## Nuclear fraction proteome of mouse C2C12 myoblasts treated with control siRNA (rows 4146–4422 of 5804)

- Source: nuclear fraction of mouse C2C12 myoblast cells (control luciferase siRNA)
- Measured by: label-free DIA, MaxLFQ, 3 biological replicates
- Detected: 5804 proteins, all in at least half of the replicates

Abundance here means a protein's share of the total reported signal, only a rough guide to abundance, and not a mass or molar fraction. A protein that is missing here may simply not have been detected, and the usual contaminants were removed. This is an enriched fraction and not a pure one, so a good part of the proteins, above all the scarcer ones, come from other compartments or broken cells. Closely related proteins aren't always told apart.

gene	amount (ppm)	seen_in	known_location
Phf19	16	3/3	nucleus
Rbpms2	16	3/3	cytoplasm and nucleus
Slc12a9	16	3/3	cell membrane and lysosome
Alg3	16	3/3	endoplasmic reticulum
Qser1	16	3/3	chromosome
Plpbp	16	3/3	
Blvra	16	3/3	cytoplasm and cytosol
Dcun1d1	16	3/3	nucleus and cytoplasm
Uqcc1	16	3/3	mitochondrion and cytoplasmic vesicle
Il6st	16	3/3	cell membrane
Otub1	16	3/3	cytoplasm
Trim39	16	3/3	cytoplasm and cytosol
Tarbp2	16	3/3	cytoplasm and perinuclear region
Epb41l4a	16	3/3	cytoplasm and cytoskeleton
Yars2	16	3/3	mitochondrion
Dagla	16	3/3	cell membrane and cell projection
Lmf2	16	3/3	endoplasmic reticulum
Zfp189	16	3/3	
Aldh16a1	16	3/3	
Lama5	16	3/3	secreted and extracellular space
Nae1	16	3/3	cell membrane
Aven	16	3/3	endomembrane system
Adck1	16	3/3	mitochondrion
Mrpl17	16	2/3	mitochondrion
Vps33b	16	2/3	late endosome membrane and lysosome
4931406C07Rik	16	3/3	
Glmp	16	3/3	lysosome
Nudt5	16	3/3	nucleus
Acot8	16	3/3	peroxisome
Nde1	16	3/3	cytoplasm and cytoskeleton
Denr	15	3/3	cytoplasm
Sugp2	15	3/3	nucleus
Adcy7	15	3/3	membrane
Haspin	15	3/3	nucleus and chromosome
Atg4b	15	3/3	cytoplasm and cytosol
Nfxl1	15	3/3	
Smyd2	15	3/3	cytoplasm and cytosol
Ankrd12	15	3/3	
Vipas39	15	3/3	cytoplasm and cytoplasmic vesicle
Shroom4	15	3/3	cytoplasm and cytoskeleton
Bnip1	15	3/3	endoplasmic reticulum and mitochondrion
App	15	3/3	cell membrane and membrane
Txlna	15	3/3	
Ezh1	15	3/3	nucleus
Gpr107	15	3/3	cell membrane and Golgi
Bpnt2	15	3/3	Golgi
Sec22a	15	3/3	endoplasmic reticulum
Ammecr1	15	3/3	nucleus
Zfp26	15	3/3	nucleus
Zfp58	15	3/3	nucleus
Gopc	15	3/3	cytoplasm and Golgi
Atxn7	15	3/3	nucleus and nucleolus
Cdk6	15	3/3	cytoplasm and nucleus
Tgs1	15	3/3	cytoplasm and nucleus
Hspa12a	15	3/3	cytoplasm and nucleus
Hdhd2	15	3/3	
Ascc3	15	3/3	nucleus and cytoplasm
Usp4	15	3/3	cytoplasm and nucleus
Cd2ap	15	3/3	cytoplasm and cytoskeleton
Map2k2	15	2/3	cytoplasm and membrane
Kdsr	15	3/3	endoplasmic reticulum
Dag1	15	3/3	secreted and extracellular space
Gusb	15	3/3	lysosome and endoplasmic reticulum
Bag5	15	3/3	
Tmem181a	15	3/3	
Alg9	15	3/3	endoplasmic reticulum
Rbm47	15	3/3	nucleus and cytoplasm
Ampd3	15	3/3	
Blm	15	2/3	nucleus
Rbm12	15	3/3	nucleus
Slc35b1	15	3/3	endoplasmic reticulum
Cdk18	15	3/3	
Rasa4	15	3/3	cytoplasm and cytosol
Sephs2	15	2/3	
Zfp943	15	3/3	
Ube2e2	15	3/3	
Zfp84	15	3/3	
Cox17	15	3/3	mitochondrion and cytoplasm
Lclat1	15	3/3	endoplasmic reticulum
Ado	15	3/3	
Wdr48	15	3/3	nucleus and cytoplasm
Ppfia1	15	3/3	
Fam20a	15	3/3	secreted and Golgi
Nif3l1	15	3/3	cytoplasm and nucleus
Ddx28	15	3/3	nucleus and mitochondrion
Q3TQI7	15	3/3	nucleus and chromosome
Ppil2	15	3/3	nucleus
Lgr6	15	3/3	cell membrane
Atn1	15	3/3	cytoplasm and perinuclear region
Lsm10	15	3/3	nucleus
Txndc12	15	3/3	endoplasmic reticulum
Ttc39b	15	3/3	
Jagn1	15	3/3	endoplasmic reticulum
Cemip2	15	3/3	cell membrane
Acsl5	15	3/3	mitochondrion and endoplasmic reticulum
Arhgap23	15	3/3	
Znf622	15	3/3	cytoplasm and nucleus
Exoc6b	15	3/3	
Gatd1	15	3/3	secreted and early endosome
Dis3l2	15	2/3	cytoplasm and p-body
Zbtb21	15	3/3	
Vrk3	15	3/3	nucleus and cytoplasm
Klhl20	15	3/3	cytoplasm and perinuclear region
Spart	15	3/3	cytoplasm and midbody
Tmem126b	15	3/3	mitochondrion
Herc4	15	3/3	cytoplasm and cytosol
Gpbp1	15	3/3	nucleus
Efcab14	15	3/3	
Gfpt1	15	3/3	
Cnnm3	15	3/3	cell membrane
Kif15	15	3/3	cytoplasm and cytoskeleton
Diaph1	15	3/3	cell membrane and cell projection
Tbrg4	15	3/3	mitochondrion
Cip2a	15	3/3	cytoplasm and chromosome
Ncdn	15	3/3	cytoplasm and cytosol
Srpk2	15	3/3	cytoplasm and nucleus
Vta1	15	3/3	cytoplasm and endosome membrane
Usp25	15	3/3	cytoplasm and nucleus
Arhgef12	15	3/3	cytoplasm and membrane
Vps36	15	2/3	cytoplasm and endosome
Gtse1	15	3/3	cytoplasm and cytoskeleton
Zfp160	15	3/3	
Sytl5	15	3/3	membrane
Slc31a1	15	3/3	cell membrane and early endosome membrane
Kif3a	15	3/3	cytoplasm and cytoskeleton
Dock5	15	3/3	cytoplasm and cell membrane
Znf142	15	3/3	nucleus
Ubfd1	15	3/3	
Pgp	15	3/3	
Ing1	15	3/3	nucleus
Fermt2	15	3/3	cytoplasm and cell cortex
Ppp1r21	15	3/3	early endosome
Tmem59	15	3/3	late endosome membrane and lysosome
Hmbs	15	3/3	cytoplasm and cytosol
Slc12a7	15	3/3	cell membrane
Akt1s1	15	2/3	cytoplasm and cytosol
Dcun1d3	15	3/3	cell membrane and cytoplasm
Daam2	15	3/3	
Pxn	15	3/3	cytoplasm and cytoskeleton
Steap1	15	3/3	endosome membrane and cell membrane
Kmt5a	15	3/3	nucleus and chromosome
Nt5c2	15	3/3	cytoplasm and cytosol
Atp5pf	15	3/3	mitochondrion
Ccdc93	15	3/3	early endosome
Tdg	15	3/3	nucleus
Parvb	14	3/3	cell junction and focal adhesion
Prpsap2	14	3/3	
Recql5	14	3/3	nucleus and nucleoplasm
Ube4b	14	3/3	cytoplasm and nucleus
Tmem30a	14	3/3	membrane and cell membrane
Abcb1b	14	3/3	cell membrane and apical cell membrane
Dgke	14	2/3	membrane and cytoplasm
Neurl4	14	3/3	cytoplasm and cytoskeleton
Eipr1	14	3/3	Golgi
Slc1a4	14	3/3	membrane and melanosome
Mink1	14	3/3	cytoplasm and postsynaptic density
Zfand6	14	3/3	cytoplasm
Fancg	14	3/3	nucleus
Cnot11	14	3/3	cytoplasm and nucleus
Saraf	14	3/3	endoplasmic reticulum
Zfp799	14	3/3	
Lrrc41	14	3/3	
Scarf2	14	3/3	membrane
Thap7	14	3/3	nucleus and chromosome
Iffo1	14	3/3	nucleus and nucleoplasm
Xxylt1	14	3/3	endoplasmic reticulum
Arhgef7	14	3/3	cell junction and focal adhesion
Gnai1	14	3/3	nucleus and cytoplasm
Akap12	14	3/3	cytoplasm and cytoskeleton
Tars2	14	3/3	mitochondrion
Trmt1	14	3/3	mitochondrion and nucleus
Mapk8	14	3/3	cytoplasm and nucleus
Limd1	14	2/3	cytoplasm and nucleus
Ubap1	14	3/3	cytoplasm and cytosol
Pdia5	14	3/3	endoplasmic reticulum
Trip4	14	3/3	nucleus and cytoplasm
Dnajb12	14	3/3	endoplasmic reticulum and nucleus
Rab22a	14	3/3	endosome membrane and cell membrane
Gxylt1	14	3/3	membrane
Supv3l1	14	3/3	nucleus and mitochondrion
Piga	14	3/3	endoplasmic reticulum
Coasy	14	3/3	cytoplasm and mitochondrion
Nck2	14	3/3	cytoplasm and endoplasmic reticulum
Wdtc1	14	3/3	
Gfm1	14	3/3	mitochondrion
Tab1	14	3/3	cytoplasm and cytosol
Elp4	14	3/3	cytoplasm and nucleus
Zc2hc1a	14	3/3	
Ttc1	14	3/3	
Fbxl19	14	3/3	
Wdr35	14	3/3	cytoplasm and cytoskeleton
Yju2	14	3/3	nucleus
Nudcd1	14	3/3	cytoplasm and nucleus
Slc23a2	14	3/3	cell membrane
Cdk4	14	3/3	cytoplasm and nucleus
Lrrc47	14	3/3	
Hat1	14	3/3	nucleus and mitochondrion
Hoxc13	14	3/3	nucleus
Pkn1	14	3/3	cytoplasm and nucleus
Mrps2	14	3/3	mitochondrion
Mpg	14	3/3	cytoplasm and mitochondrion
Wdr11	14	3/3	cytoplasm and cytoskeleton
Bcl2l1	14	3/3	mitochondrion and nucleus
Tpcn1	14	3/3	lysosome and endosome membrane
Golga5	14	3/3	Golgi
Alox5	14	3/3	cytoplasm and nucleus
Ca3	14	3/3	cytoplasm
Rufy1	14	3/3	early endosome membrane
Mmut	14	3/3	mitochondrion and cytoplasm
Stoml1	14	3/3	membrane and cytoplasmic vesicle
Pus1	14	3/3	nucleus and cytoplasm
Rsrp1	14	3/3	nucleus
Bcl2l13	14	2/3	mitochondrion
Mms22l	14	3/3	nucleus and chromosome
Syde1	14	3/3	
Trip13	14	3/3	
Mrpl33	14	3/3	mitochondrion
Pcmtd1	14	2/3	cytoplasm and membrane
Mrpl11	14	3/3	mitochondrion
Dlg5	14	3/3	cell junction and cell membrane
Mon2	14	3/3	early endosome membrane
Slc35e1	14	3/3	membrane
Thada	14	3/3	
2610044O15Rik8	14	3/3	
Naglu	14	3/3	
Slf1	14	3/3	nucleus and cytoplasm
Slc25a35	14	3/3	mitochondrion
Plcg1	14	3/3	cell projection and lamellipodium
Fancl	14	3/3	cytoplasm and nucleus
Igfbp7	14	3/3	secreted
Ptk2	14	3/3	cell junction and focal adhesion
Tmem120b	14	3/3	nucleus
Sh2b1	14	3/3	cytoplasm and membrane
Rps6ka4	14	3/3	nucleus
Ranbp3	14	3/3	cytoplasm and nucleus
Hmgn3	14	3/3	nucleus
Zranb2	14	3/3	nucleus
Snx16	14	3/3	early endosome membrane and late endosome membrane
Sdf2l1	14	3/3	endoplasmic reticulum
Smarcal1	14	3/3	nucleus
Tmbim6	14	2/3	endoplasmic reticulum
Cpt1a	14	3/3	mitochondrion
Agps	14	3/3	peroxisome
Ncs1	14	3/3	Golgi and postsynaptic density
Nherf1	14	3/3	cytoplasm and apical cell membrane
Ptgfrn	14	3/3	endoplasmic reticulum and Golgi
Vsig10	14	3/3	membrane
Gdpd1	14	3/3	cytoplasm and membrane
Tdp1	14	3/3	nucleus and cytoplasm
Zwilch	14	3/3	chromosome and centromere
Fads2	14	3/3	endoplasmic reticulum
Elmo2	14	3/3	cytoplasm and cytosol
Akr1b8	14	3/3	cytoplasm
Nsmce3	14	3/3	cytoplasm and nucleus
Ccpg1	14	2/3	cytoplasmic granule membrane
Foxn3	14	3/3	nucleus
Lpgat1	14	3/3	endoplasmic reticulum
Bacc1	14	3/3	nucleus
Ublcp1	14	3/3	nucleus
Foxred1	14	3/3	mitochondrion
Atg3	14	3/3	cytoplasm
Zfp90	14	3/3	nucleus
Armc6	14	3/3	
Clasp2	14	3/3	cytoplasm and cytoskeleton
Slf2	14	3/3	nucleus and pml body
Mrps34	13	3/3	mitochondrion
Zfp217	13	3/3	
Trim47	13	3/3	cytoplasm and nucleus
Trappc4	13	3/3	postsynaptic cell membrane and Golgi
Gmds	13	3/3	
Nucb1	13	3/3	Golgi and cytoplasm
Eif4enif1	13	3/3	cytoplasm and nucleus
Ivd	13	2/3	mitochondrion
Tatdn2	13	3/3	
Suclg2	13	3/3	mitochondrion
Cyp51a1	13	3/3	endoplasmic reticulum and microsome membrane
Znf608	13	3/3	